GNS – N-acetylglucosamine-6-sulfatase in Chlorocebus sabaeus

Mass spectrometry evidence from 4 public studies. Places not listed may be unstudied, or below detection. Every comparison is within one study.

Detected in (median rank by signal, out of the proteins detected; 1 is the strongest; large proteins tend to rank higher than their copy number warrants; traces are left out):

COS-7 cells  rank 960 of 7900 (1 study)
Vero E6 cells (Chlorocebus sabaeus with Severe acute respiratory syndrome coronavirus 2)  rank 1400 of 4400 (3 studies, 710 to 2600)

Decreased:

Vero E6 African green monkey kidney cells; SARS-CoV-2 infection (24 h) vs mock: 1.3× (n=3)